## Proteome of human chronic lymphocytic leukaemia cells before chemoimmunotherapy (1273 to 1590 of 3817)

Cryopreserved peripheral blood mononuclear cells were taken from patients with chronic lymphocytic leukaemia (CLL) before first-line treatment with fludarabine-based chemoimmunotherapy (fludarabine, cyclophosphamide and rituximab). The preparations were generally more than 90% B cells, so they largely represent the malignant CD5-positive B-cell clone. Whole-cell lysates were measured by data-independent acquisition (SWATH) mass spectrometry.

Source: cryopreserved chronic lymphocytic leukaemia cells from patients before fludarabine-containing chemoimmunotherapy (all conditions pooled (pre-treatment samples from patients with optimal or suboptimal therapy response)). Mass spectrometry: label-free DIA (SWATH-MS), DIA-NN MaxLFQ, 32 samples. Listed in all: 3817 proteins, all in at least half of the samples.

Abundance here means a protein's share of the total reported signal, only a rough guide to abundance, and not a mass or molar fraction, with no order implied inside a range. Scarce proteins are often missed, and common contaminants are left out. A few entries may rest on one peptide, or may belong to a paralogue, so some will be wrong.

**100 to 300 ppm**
* AAAS – Aladin
* ABR – Active breakpoint cluster region-related protein
* ACAD9 – Complex I assembly factor ACAD9, mitochondrial
* ACSL3 – Fatty acid CoA ligase Acsl3
* ACYP1 – Acylphosphatase-1
* ADPRS – ADP-ribosylhydrolase ARH3
* ADSS2 – Adenylosuccinate synthetase isozyme 2
* AMDHD2 – N-acetylglucosamine-6-phosphate deacetylase
* ANXA1 – Annexin A1
* APOO – MICOS complex subunit MIC26
* ATR – Serine/threonine-protein kinase ATR
* BABAM1 – BRISC and BRCA1-A complex member 1
* BDH1 – D-beta-hydroxybutyrate dehydrogenase, mitochondrial
* BRK1 – Protein BRICK1
* C8orf82 – UPF0598 protein C8orf82
* CARS2 – Probable cysteine--tRNA ligase, mitochondrial
* CCDC6 – Coiled-coil domain-containing protein 6
* CHCHD2 – Coiled-coil-helix-coiled-coil-helix domain-containing protein 2
* CHERP – Calcium homeostasis endoplasmic reticulum protein
* CHMP7 – Charged multivesicular body protein 7
* CMAS – N-acylneuraminate cytidylyltransferase
* CNPY2 – Protein canopy homolog 2
* COX17 – Cytochrome c oxidase copper chaperone
* CPOX – Oxygen-dependent coproporphyrinogen-III oxidase, mitochondrial
* CRKL – Crk-like protein
* CSTF3 – Cleavage stimulation factor subunit 3
* CTSB – Cathepsin B
* CWF19L1 – CWF19-like protein 1
* CZIB – CXXC motif containing zinc binding protein
* DCTN1 – Dynactin subunit 1
* DERA – Deoxyribose-phosphate aldolase
* DPP7 – Dipeptidyl peptidase 2
* DTD1 – D-aminoacyl-tRNA deacylase 1
* DTYMK – Thymidylate kinase
* DYNC1LI1 – Cytoplasmic dynein 1 light intermediate chain 1
* EDC4 – Enhancer of mRNA-decapping protein 4
* EIF6 – Eukaryotic translation initiation factor 6
* ERBIN – Erbin
* ESYT2 – Extended synaptotagmin-2
* EXOSC2 – Exosome complex component RRP4
* F11R – Junctional adhesion molecule A
* FAM120A – Constitutive coactivator of PPAR-gamma-like protein 1
* FAM3C – Protein FAM3C
* FAM98B – Protein FAM98B
* FCSK – L-fucose kinase
* FGA – Fibrinogen alpha chain
* FKBP15 – FK506-binding protein 15
* FOXP1 – Forkhead box protein P1
* FUBP3 – Far upstream element-binding protein 3
* GAK – Cyclin-G-associated kinase
* GMDS – GDP-mannose 4,6 dehydratase
* GNL1 – Guanine nucleotide-binding protein-like 1
* GOT1 – Aspartate aminotransferase, cytoplasmic
* GTF2A1 – Transcription initiation factor IIA subunit 1
* HEBP2 – Heme-binding protein 2
* HIRA – Protein HIRA
* HMGB2 – High mobility group protein B2
* HMOX2 – Heme oxygenase 2
* HNRNPAB – Heterogeneous nuclear ribonucleoprotein A/B
* HSD17B8 – (3R)-3-hydroxyacyl-CoA dehydrogenase
* HTRA2 – Serine protease HTRA2, mitochondrial
* IFI35 – Interferon-induced 35 kDa protein
* IK – Protein Red
* ISOC2 – Isochorismatase domain-containing protein 2
* ITGB2 – Integrin beta-2
* LAMTOR2 – Ragulator complex protein LAMTOR2
* LMAN2 – Vesicular integral-membrane protein VIP36
* LRBA – Lipopolysaccharide-responsive and beige-like anchor protein
* LSM4 – U6 snRNA-associated Sm-like protein LSm4
* LTF – Lactotransferrin
* LUC7L3 – Luc7-like protein 3
* MAP4K1 – Mitogen-activated protein kinase kinase kinase kinase 1
* MPI – Mannose-6-phosphate isomerase
* MRE11 – Double-strand break repair protein MRE11
* MTCH1 – Mitochondrial carrier homolog 1
* MYDGF – Myeloid-derived growth factor
* MYG1 – MYG1 exonuclease
* NARS1 – Asparagine--tRNA ligase, cytoplasmic
* NAXE – NAD(P)H-hydrate epimerase
* NDUFA11 – NADH dehydrogenase [ubiquinone] 1 alpha subcomplex subunit 11
* NDUFV3 – NADH dehydrogenase [ubiquinone] flavoprotein 3, mitochondrial
* NIPBL – Nipped-B-like protein
* NIPSNAP3A – Protein NipSnap homolog 3A
* NME1 – Nucleoside diphosphate kinase A
* NOLC1 – Nucleolar and coiled-body phosphoprotein 1
* NOP10 – H/ACA ribonucleoprotein complex subunit 3
* NPLOC4 – Nuclear protein localization protein 4 homolog
* NUDC – Nuclear migration protein nudC
* NUP214 – Nuclear pore complex protein Nup214
* NUP88 – Nuclear pore complex protein Nup88
* OGT – UDP-N-acetylglucosamine--peptide N-acetylglucosaminyltransferase 110 kDa subunit
* OSGEP – tRNA N6-adenosine threonylcarbamoyltransferase
* OSTF1 – Osteoclast-stimulating factor 1
* PDS5B – Sister chromatid cohesion protein PDS5 homolog B
* POR – NADPH--cytochrome P450 reductase
* PPM1G – Protein phosphatase 1G
* PPP2R5D – Serine/threonine-protein phosphatase 2A 56 kDa regulatory subunit delta isoform
* PPP6C – Serine/threonine-protein phosphatase 6 catalytic subunit
* PPWD1 – Peptidylprolyl isomerase domain and WD repeat-containing protein 1
* PRCP – Lysosomal Pro-X carboxypeptidase
* PREB – Guanine nucleotide-exchange factor SEC12
* PRKCD – Protein kinase C delta type
* PRPF38B – Pre-mRNA-splicing factor 38B
* PSAP – Prosaposin
* PYCARD – Apoptosis-associated speck-like protein containing a CARD
* RAB2A – Ras-related protein Rab-2A
* RAB3GAP2 – Rab3 GTPase-activating protein non-catalytic subunit
* RAB4B – Ras-related protein Rab-4B
* RAB5B – Ras-related protein Rab-5B
* RABIF – Guanine nucleotide exchange factor MSS4
* RALGPS2 – Ras-specific guanine nucleotide-releasing factor RalGPS2
* RBM12B – RNA-binding protein 12B
* RBM39 – RNA-binding protein 39
* RDH14 – Retinol dehydrogenase 14
* RGS10 – Regulator of G-protein signaling 10
* RIDA – 2-iminobutanoate/2-iminopropanoate deaminase
* RNF213 – E3 ubiquitin-protein ligase RNF213
* RPL18 – Large ribosomal subunit protein eL18
* RPL35A – Large ribosomal subunit protein eL33
* RPRD1B – Regulation of nuclear pre-mRNA domain-containing protein 1B
* RPS13 – Small ribosomal subunit protein uS15
* RPS24 – Small ribosomal subunit protein eS24
* RPS8 – Small ribosomal subunit protein eS8
* RUSF1 – RUS family member 1
* S100A9 – Protein S100-A9
* SEC13 – Protein SEC13 homolog
* SEH1L – Nucleoporin SEH1
* SEPHS1 – Selenide, water dikinase 1
* SERPINB6 – Serpin B6
* SF3A2 – Splicing factor 3A subunit 2
* SIN3A – Paired amphipathic helix protein Sin3a
* SLC25A20 – Mitochondrial carnitine/acylcarnitine carrier protein
* SMARCA4 – SWI/SNF-related matrix-associated actin-dependent regulator of chromatin subfamily A member 4
* SMARCA5 – SWI/SNF-related matrix-associated actin-dependent regulator of chromatin subfamily A member 5
* SMARCE1 – SWI/SNF-related matrix-associated actin-dependent regulator of chromatin subfamily E member 1
* SNRPA – U1 small nuclear ribonucleoprotein A
* SNRPB2 – U2 small nuclear ribonucleoprotein B''
* STAG1 – Cohesin subunit SA-1
* STAT6 – Signal transducer and activator of transcription 6
* STOM – Stomatin
* STT3B – Dolichyl-diphosphooligosaccharide--protein glycosyltransferase subunit STT3B
* SYNGR2 – Synaptogyrin-2
* TBC1D22A – TBC1 domain family member 22A
* TES – Testin
* THOC6 – THO complex subunit 6
* TM9SF3 – Transmembrane 9 superfamily member 3
* TRAF6 – TNF receptor-associated factor 6
* TRMT112 – Multifunctional methyltransferase subunit TRM112-like protein
* UBR5 – E3 ubiquitin-protein ligase UBR5
* UFD1 – Ubiquitin recognition factor in ER-associated degradation protein 1
* VPS18 – Vacuolar protein sorting-associated protein 18 homolog
* VPS4B – Vacuolar protein sorting-associated protein 4B
* WBP11 – WW domain-binding protein 11
* WDR33 – pre-mRNA 3' end processing protein WDR33
* WDR77 – Methylosome protein WDR77

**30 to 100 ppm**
* ABCE1 – ATP-binding cassette sub-family E member 1
* ACAD8 – Isobutyryl-CoA dehydrogenase, mitochondrial
* ACSS1 – Acetyl-coenzyme A synthetase 2-like, mitochondrial
* AP1G2 – AP-1 complex subunit gamma-like 2
* AQR – RNA helicase aquarius
* ARHGAP4 – Rho GTPase-activating protein 4
* ARHGEF18 – Rho guanine nucleotide exchange factor 18
* ATP6V0C – V-type proton ATPase 16 kDa proteolipid subunit c
* BCKDHB – 2-oxoisovalerate dehydrogenase subunit beta, mitochondrial
* BLK – Tyrosine-protein kinase Blk
* BLOC1S2 – Biogenesis of lysosome-related organelles complex 1 subunit 2
* BST2 – Bone marrow stromal antigen 2
* BZW1 – eIF5-mimic protein 2
* CASP6 – Caspase-6
* CD2BP2 – CD2 antigen cytoplasmic tail-binding protein 2
* CELF1 – CUGBP Elav-like family member 1
* CLINT1 – Clathrin interactor 1
* CLPP – ATP-dependent Clp protease proteolytic subunit, mitochondrial
* COPE – Coatomer subunit epsilon
* COPS5 – COP9 signalosome complex subunit 5
* COQ9 – Ubiquinone biosynthesis protein COQ9, mitochondrial
* CPSF2 – Cleavage and polyadenylation specificity factor subunit 2
* CREB1 – Cyclic AMP-responsive element-binding protein 1
* CSRP1 – Cysteine and glycine-rich protein 1
* CSTF1 – Cleavage stimulation factor subunit 1
* CTSS – Cathepsin S
* CUL4B – Cullin-4B
* CUL5 – Cullin-5
* CXorf38 – Uncharacterized protein CXorf38
* CYB5B – Cytochrome b5 type B
* CYFIP1 – Cytoplasmic FMR1-interacting protein 1
* DDX41 – Probable ATP-dependent RNA helicase DDX41
* DFFA – DNA fragmentation factor subunit alpha
* DNAJC11 – DnaJ homolog subfamily C member 11
* DNAJC2 – DnaJ homolog subfamily C member 2
* DRG1 – Developmentally-regulated GTP-binding protein 1
* EIF4G2 – Eukaryotic translation initiation factor 4 gamma 2
* EIF5A – Eukaryotic translation initiation factor 5A-1
* EML4 – Echinoderm microtubule-associated protein-like 4
* ENTPD1 – Ectonucleoside triphosphate diphosphohydrolase 1
* ERH – Enhancer of rudimentary homolog
* FN3KRP – Ketosamine-3-kinase
* G3BP1 – Ras GTPase-activating protein-binding protein 1
* GCHFR – GTP cyclohydrolase 1 feedback regulatory protein
* GFM1 – Elongation factor G, mitochondrial
* GGA2 – ADP-ribosylation factor-binding protein GGA2
* GMPR2 – GMP reductase 2
* GPKOW – G-patch domain and KOW motifs-containing protein
* GSN – Gelsolin
* HINT1 – Adenosine 5'-monophosphoramidase HINT1
* HLA-DMB – HLA class II histocompatibility antigen, DM beta chain
* HLA-DQB1 – HLA class II histocompatibility antigen, DQ beta 1 chain
* HMGB1 – High mobility group protein B1
* HNRNPDL – Heterogeneous nuclear ribonucleoprotein D-like
* IAH1 – Isoamyl acetate-hydrolyzing esterase 1 homolog
* ISCA2 – Iron-sulfur cluster assembly 2 homolog, mitochondrial
* ITPR1 – Inositol 1,4,5-trisphosphate-gated calcium channel ITPR1
* LAGE3 – EKC/KEOPS complex subunit LAGE3
* LANCL2 – LanC-like protein 2
* LARS1 – Leucine--tRNA ligase, cytoplasmic
* LBR – Delta(14)-sterol reductase LBR
* LCK – Tyrosine-protein kinase Lck
* LIMS1 – LIM and senescent cell antigen-like-containing domain protein 1
* MAP1S – Microtubule-associated protein 1S
* MAP3K5 – Mitogen-activated protein kinase kinase kinase 5
* MAP4 – Microtubule-associated protein 4
* MAPRE2 – Microtubule-associated protein RP/EB family member 2
* MBOAT7 – Membrane-bound acylglycerophosphatidylinositol O-acyltransferase MBOAT7
* MCM2 – DNA replication licensing factor MCM2
* MCM4 – DNA replication licensing factor MCM4
* MMUT – Methylmalonyl-CoA mutase, mitochondrial
* MNDA – Myeloid cell nuclear differentiation antigen
* MRPL21 – Large ribosomal subunit protein bL21m
* MRPL49 – Large ribosomal subunit protein mL49
* MYEF2 – Myelin expression factor 2
* MYO1F – Unconventional myosin-If
* NANS – N-acetylneuraminate-9-phosphate synthase
* NARS2 – Asparaginyl-tRNA synthetase
* NCLN – BOS complex subunit NCLN
* NDUFA8 – NADH dehydrogenase [ubiquinone] 1 alpha subcomplex subunit 8
* NDUFB8 – NADH dehydrogenase [ubiquinone] 1 beta subcomplex subunit 8, mitochondrial
* NDUFS6 – NADH dehydrogenase [ubiquinone] iron-sulfur protein 6, mitochondrial
* NFATC1 – Nuclear factor of activated T-cells, cytoplasmic 1
* NOC2L – Nucleolar complex protein 2 homolog
* NTPCR – Cancer-related nucleoside-triphosphatase
* NUDCD1 – NudC domain-containing protein 1
* NUP155 – Nuclear pore complex protein Nup155
* NUP43 – Nucleoporin Nup43
* OSBP – Oxysterol-binding protein 1
* PABPC4 – Polyadenylate-binding protein 4
* PACSIN2 – Protein kinase C and casein kinase substrate in neurons protein 2
* PCBP3 – Poly(rC)-binding protein 3
* PCCB – Propionyl-CoA carboxylase beta chain, mitochondrial
* PDE12 – 2',5'-phosphodiesterase 12
* PDS5A – Sister chromatid cohesion protein PDS5 homolog A
* PFKFB2 – 6-phosphofructo-2-kinase/fructose-2,6-bisphosphatase 2
* PGGT1B – Geranylgeranyl transferase type-1 subunit beta
* PLEK – Pleckstrin
* PPIL3 – Peptidyl-prolyl cis-trans isomerase-like 3
* PPP3CC – Serine/threonine-protein phosphatase 2B catalytic subunit gamma isoform
* PRPS2 – Ribose-phosphate pyrophosphokinase 2
* PSMB7 – Proteasome subunit beta type-7
* PSMD10 – 26S proteasome non-ATPase regulatory subunit 10
* PSMD8 – 26S proteasome non-ATPase regulatory subunit 8
* PSMF1 – Proteasome inhibitor PI31 subunit
* PTER – N-acetyltaurine hydrolase
* PTGES2 – Prostaglandin E synthase 2
* PTPRJ – Receptor-type tyrosine-protein phosphatase eta
* QDPR – Dihydropteridine reductase
* QKI – KH domain-containing RNA-binding protein QKI
* RAB6A – Ras-related protein Rab-6A
* RBM22 – Pre-mRNA-splicing factor RBM22
* RBM8A – RNA-binding protein 8A
* REEP5 – Receptor expression-enhancing protein 5
* REXO2 – Oligoribonuclease, mitochondrial
* RFC2 – Replication factor C subunit 2
* RFC4 – Replication factor C subunit 4
* RPIA – Ribose-5-phosphate isomerase
* RPL13 – Large ribosomal subunit protein eL13
* RPL19 – Large ribosomal subunit protein eL19
* RPL7A – Large ribosomal subunit protein eL8
* RPS18 – Small ribosomal subunit protein uS13
* RUFY1 – RUN and FYVE domain-containing protein 1
* S100A4 – Protein S100-A4
* SARS1 – Serine--tRNA ligase, cytoplasmic
* SCAF4 – SR-related and CTD-associated factor 4
* SCAMP2 – Secretory carrier-associated membrane protein 2
* SCIMP – SLP adapter and CSK-interacting membrane protein
* SEC23A – Protein transport protein Sec23A
* SERPINB8 – Serpin B8
* SIT1 – Signaling threshold-regulating transmembrane adapter 1
* SLC25A13 – Electrogenic aspartate/glutamate antiporter SLC25A13, mitochondrial
* SLC66A3 – Solute carrier family 66 member 3
* SP140 – Nuclear body protein SP140
* SREK1 – Splicing regulatory glutamine/lysine-rich protein 1
* SRP68 – Signal recognition particle subunit SRP68
* SRRM1 – Serine/arginine repetitive matrix protein 1
* SRSF4 – Serine/arginine-rich splicing factor 4
* STAG2 – Cohesin subunit SA-2
* STARD7 – StAR-related lipid transfer protein 7, mitochondrial
* STT3A – Dolichyl-diphosphooligosaccharide--protein glycosyltransferase subunit STT3A
* SUGT1 – Protein SGT1 homolog
* SUPT5H – Transcription elongation factor SPT5
* TBC1D10C – Carabin
* TBL1XR1 – F-box-like/WD repeat-containing protein TBL1XR1
* TECR – Very-long-chain enoyl-CoA reductase
* TIMM29 – Mitochondrial import inner membrane translocase subunit Tim29
* TMED9 – Transmembrane emp24 domain-containing protein 9
* TMPO – Lamina-associated polypeptide 2, isoform alpha
* TP53I11 – Tumor protein p53-inducible protein 11
* TRAPPC3 – Trafficking protein particle complex subunit 3
* TRNT1 – CCA tRNA nucleotidyltransferase 1, mitochondrial
* TTN – Titin
* UBAP2L – Ubiquitin-associated protein 2-like
* UBXN4 – UBX domain-containing protein 4
* WDFY1 – WD repeat and FYVE domain-containing protein 1
* WDR82 – WD repeat-containing protein 82
* WRNIP1 – ATPase WRNIP1
* XPNPEP1 – Xaa-Pro aminopeptidase 1
* XPO7 – Exportin-7
* ZHX2 – Zinc fingers and homeoboxes protein 2
* ZMPSTE24 – CAAX prenyl protease 1 homolog
* ZNF638 – Zinc finger protein 638